## Mus musculus Dipeptidyl peptidase 8 (Dpp8)

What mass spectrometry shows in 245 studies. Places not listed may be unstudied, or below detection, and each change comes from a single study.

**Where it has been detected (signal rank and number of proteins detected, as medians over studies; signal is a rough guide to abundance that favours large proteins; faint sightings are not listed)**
- cortical astrocytes; #1300 of 6500 (1 study)
- midbrain; #1300 of 5100 (1 study)
- glomeruli; #2300 of 9700 (1 study)
- reticulocytes; #1200 of 2500 (1 study)
- forebrain; #2200 of 7600 (1 study)
- liver endothelial cells; #1600 of 4100 (1 study)
- primary neurons; #2400 of 9200 (1 study)
- lens; #1500 of 3100 (2 studies, 1000 to 2000)
- C2C12 myoblasts; #1200 of 1700 (1 study)
- MH22a cells; #2300 of 6300 (1 study)
- round spermatids; #2500 of 7000 (1 study)
- liver sinusoidal endothelial cells; #2500 of 6500 (1 study)
- nucleus pulposus; #2000 of 4300 (1 study)
- spinal cord stem cell cultures; #2200 of 4900 (1 study)
- bone marrow inflammatory monocytes; #2600 of 6700 (1 study)
- cardiomyocytes; #2400 of 5500 (1 study)
- NSC-34 cells; #2600 of 6300 (1 study)
- cerebral cortex; #2700 of 6600 (9 studies, middle half 2300 to 2900)
- sciatic nerve; #2700 of 6700 (4 studies, 1900 to 3500)
- nucleus accumbens; #2400 of 5400 (1 study)
- N9 microglia; #2700 of 6300 (1 study)
- naive CD4+ T cells; #2300 of 4500 (1 study)
- hippocampal neurons; #2900 of 7300 (2 studies, 2200 to 3600)
- cortical neurons; #2700 of 6200 (4 studies, 2000 to 3500)
- embryonic cerebral cortex; #2700 of 6200 (2 studies, 1800 to 3500)
- brainstem; #2400 of 5000 (2 studies, 2300 to 2600)
- tendon; #2100 of 3600 (1 study)
- astrocytes; #2900 of 6800 (2 studies, 1700 to 4100)
- large intestine; #3000 of 7300 (1 study)
- peripheral nerve; #1900 of 2900 (1 study)
- brain endothelial cells; #3100 of 7200 (1 study)
- dorsal root ganglion; #3300 of 7900 (3 studies, 2900 to 3600)
- podocytes; #3200 of 7400 (1 study)
- brain; #2900 of 6000 (27 studies, middle half 2100 to 3400)
- cancer-associated fibroblasts; #2800 of 5500 (1 study)
- thalamus; #3500 of 8800 (1 study)
- heart left ventricle; #2700 of 5100 (2 studies, 2200 to 3200)
- lung; #3100 of 6800 (10 studies, middle half 2500 to 4300)
- prefrontal cortex; #3000 of 6300 (2 studies)
- embryo head; #3300 of 7400 (1 study)
- hippocampus; #2800 of 5100 (22 studies, middle half 2400 to 3200)
- cortico-hippocampal neurons; #2400 of 3800 (1 study)
- aorta; #2600 of 4600 (2 studies, 2300 to 3000)
- kidney glomerulus; #3700 of 8800 (1 study)
- bone marrow neutrophils; #2600 of 4200 (1 study)
- tenocytes; #3100 of 6200 (1 study)
- small intestine; #3100 of 6000 (2 studies, 2600 to 3700)
- gonadal adipose tissue; #3200 of 6400 (1 study)
- cortical cultures (Mus musculus with Human alphaherpesvirus 1); #2600 of 4100 (1 study)
- thoracic aorta; #3600 of 7900 (1 study)
- striatum; #3100 of 5700 (5 studies, 1400 to 3900)
- cytotoxic T cells; #3400 of 6800 (3 studies, 3300 to 3600)
- skeletal muscle; #2500 of 3700 (3 studies, 2400 to 4200)
- Ba/F3 cells; #2900 of 4900 (1 study)
- pericytes; #3000 of 5000 (1 study)
- forebrain excitatory neurons; #2900 of 4700 (1 study)
- bone marrow; #3700 of 7600 (2 studies, 3200 to 4100)
- pancreatic islets; #3600 of 7200 (4 studies, 3100 to 5100)
- quadriceps muscle; #3000 of 4700 (2 studies, 2500 to 3400)
- adipose tissue; #3500 of 6500 (1 study)
- cerebellum; #3500 of 6600 (5 studies, 2800 to 4500)
- B cells; #3600 of 6800 (2 studies, 3200 to 4000)
- spleen; #3900 of 7800 (8 studies, middle half 2800 to 4600)
- cultured microglia; #3700 of 7000 (1 study)
- lung neutrophils; #2900 of 4200 (1 study)
- spinal cord macrophages; #4100 of 8400 (1 study)
- neuroblastoma tumor; #4000 of 8200 (2 studies, 3200 to 4900)
- retina; #3700 of 6700 (4 studies, 2500 to 5400)
- cortical cultures; #3000 of 4200 (1 study)
- ovary; #3800 of 6900 (2 studies, 3100 to 4500)
- cultured hippocampal neurons; #3000 of 4400 (1 study)
- CD4+ T cells; #3900 of 7100 (5 studies, 1500 to 4900)
- neural stem cells; #3700 of 6500 (2 studies, 2800 to 4600)
- microglia; #3800 of 6700 (6 studies, 3500 to 5500)
- subcutaneous white adipose tissue; #3900 of 7100 (2 studies, 3000 to 4700)
- activated CD4+ T cells; #3100 of 4400 (1 study)
- calvarial osteoblasts; #3300 of 4800 (1 study)
- colon epithelial cells; #4000 of 7300 (2 studies, 3800 to 4200)
- peritoneal mast cells; #3200 of 4700 (1 study)
- preosteoclasts; #3500 of 5600 (1 study)
- cortical neurons (Mus musculus with West Nile virus); #3300 of 4800 (1 study)
- AML cells; #3600 of 5600 (1 study)
- heart; #3600 of 5600 (4 studies, 2500 to 4500)
- Th2 cells; #4100 of 7200 (2 studies, 4000 to 4100)
- hypothalamus; #3900 of 6300 (6 studies, 1700 to 4600)
- activated B cells; #4300 of 7800 (2 studies, 3700 to 4900)
- neural retina; #3900 of 6200 (2 studies, 3500 to 4300)
- kidney; #4200 of 7100 (8 studies, middle half 3300 to 4700)
- CD8+ T cells; #4100 of 6700 (5 studies, 3100 to 4500)
- bone marrow-derived macrophages; #4000 of 6300 (5 studies, 3000 to 4900)
- skin fibroblasts; #3700 of 5400 (1 study)
- peritoneal macrophages; #4100 of 6800 (1 study)
- lung fibroblasts; #4200 of 7100 (1 study)
- liver; #4300 of 7300 (15 studies, middle half 3100 to 4800)
- brown adipose tissue; #4000 of 6100 (3 studies, 1300 to 4800)
- diaphragm; #4000 of 6100 (1 study)
- blood myeloid cells; #4000 of 6000 (1 study)
- visceral adipose tissue; #4900 of 8700 (1 study)
- C2C12 cells; #4400 of 7200 (1 study)
- colon; #4700 of 8200 (4 studies, 3300 to 5000)
- blood progenitor cells; #4700 of 8300 (1 study)
- subcutaneous adipose tissue; #4900 of 8700 (1 study)
- cardiac outflow tract; #4100 of 6200 (1 study)
- epididymal white adipose tissue; #4100 of 6200 (3 studies, 3000 to 4400)
- somites; #4600 of 7500 (1 study)
- posterior presomitic mesoderm; #4600 of 7400 (1 study)
- embryonic fibroblasts; #4700 of 7700 (7 studies, 440 to 6000)
- primary myoblasts; #4200 of 6000 (1 study)
- γδT17 cells; #4200 of 6100 (1 study)
- anterior presomitic mesoderm; #4700 of 7500 (1 study)
- MutuDC cells; #4400 of 6400 (1 study)
- B16-F10 cells; #4700 of 7400 (1 study)
- ML-1 cells; #4700 of 7100 (1 study)
- IMG microglial cells; #4900 of 7800 (2 studies, 4500 to 5300)
- stomach; #4900 of 7700 (3 studies, 3100 to 5200)
- fibroblasts; #5000 of 7900 (1 study)
- muscle stem cells; #4700 of 6900 (1 study)
- T cells; #5000 of 7400 (1 study)
- thymus; #5200 of 8000 (1 study)
- hepatocytes; #5200 of 7700 (2 studies, 5100 to 5200)
- intestine; #5400 of 8000 (1 study)
- testis; #5600 of 8600 (3 studies, 4400 to 6800)

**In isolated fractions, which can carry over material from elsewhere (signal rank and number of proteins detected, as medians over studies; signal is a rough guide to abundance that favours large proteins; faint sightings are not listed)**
- hippocampus, cytosol; #2200 of 7800 (1 study)

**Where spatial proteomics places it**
- cytoplasm; liver

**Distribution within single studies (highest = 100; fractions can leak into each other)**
- brain 100, kidney 51, liver 50
- cultured microglia 100, microglia 41, BV-2 cells 17
- brain 100, small intestine 74, heart 74, skeletal muscle 69, down to liver 32
- dorsal root ganglion 100, sciatic nerve 98, dorsal spinal cord 70, paw skin 35
- fractions of neural stem cells: cytosol 100, whole 61, nucleus 14

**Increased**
- splenic follicular B cells from mice, sorted and activated in culture with anti-IgM and IL-4 for 24 h; Myc knockout vs control: 1.7-fold (n=3)
- CD8 T cells sorted from lymph nodes of P14 TCR-transgenic mice after in vitro peptide stimulation; PD184352 (2 uM) vs no inhibitor, both GP33-stimulated for 24 h: 1.9-fold (n=3)
- mouse EPP2 pancreatic cancer cells with doxycycline-induced Cas9; 50 nM rapamycin (40 h) vs DMSO in Ctu1 knockout cells: 1.6-fold (n=5)
- mouse EPP2 pancreatic cancer cells with doxycycline-induced Cas9; 50 nM rapamycin (40 h) vs DMSO in Elp3 knockout cells: 1.6-fold (n=5)
- sorted male germ cells from mouse testis; zygotene vs leptotene spermatocytes: 3.5-fold (n=3)

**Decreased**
- primary B cells from mouse lymph nodes; activated vs naive: 2.1-fold (n=3)
- B cells purified from lymph nodes of adult C57BL/6 mice; anti-IgM + anti-CD40 + IL-4 (40 h) vs naive: 1.5-fold (n=3)
- brain of C57BL/6J mice; 4 weeks vs 1 week of age: 1.6-fold (n=9)
- primary CD4+ T cells from mice transduced with an empty vector; CD3/CD28 activation for 48 h vs non-stimulated, empty vector: 1.8-fold (n=4)
- CD8+ T cells from wild-type mice; CD3/CD28 stimulation for 48 h vs not stimulated, Foxk1 knockout: 1.6-fold (n=4)
- in vitro activated cytotoxic T lymphocytes from mouse, maintained in IL-2; Usp30 knockout vs wild type, IL-2 maintained: 1.8-fold (n=4)
- in vitro activated cytotoxic T lymphocytes from mouse, maintained in IL-2; Usp30 knockout vs wild type, both restimulated with anti-CD3 for 4.5 h: 1.9-fold (n=4)
- mouse embryonic fibroblasts and early iPSC colonies during reprogramming with Yamanaka factors; CYLD-deficient vs wild-type, day 3 of reprogramming: 1.8-fold (n=3)
- mouse embryonic fibroblasts and early iPSC colonies during reprogramming with Yamanaka factors; CYLD-deficient vs wild-type, day 4 of reprogramming: 1.8-fold (n=3)
- intestinal epithelial cells isolated from the colon of mice; wild-type Citrobacter rodentium infection vs uninfected: 1.4-fold (n=2)
- livers of adult female mice after 24 h fasting; hepatocyte Tsc1 knockout with RagA GTP vs wild type: 1.4-fold (n=4)
- quiescent primary lung fibroblasts from mice, grown to confluence in culture; 450 mOsm/l medium vs 350 mOsm/l control, both at 37 °C: 1.3-fold (n=2)
- sorted blood reticulocytes of mice; Ube2h conditional knockout (Vav1-Cre) vs wild type: 1.4-fold (n=3)
- murine T cells; hypoxia vs normoxia, wild type: 1.5-fold (n=4)
- white adipose tissue of mice; 5% protein vs 20% protein diet, both high-carbohydrate, wild type: 1.8-fold (n=4)

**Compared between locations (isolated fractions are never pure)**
- Mus musculus; kidney vs brain: 2-fold lower (n=2)
- Mus musculus; kidney vs brain: 1.5-fold lower (n=2)
- Mus musculus; liver vs brain: 2-fold lower (n=2)
- Mus musculus; liver vs brain: 1.4-fold lower (n=2)
- mouse neural stem cells; nucleus vs whole cell input: 4.3-fold lower (n=4)
- mouse neural stem cells; nucleus vs cytosol: 6.6-fold lower (n=4)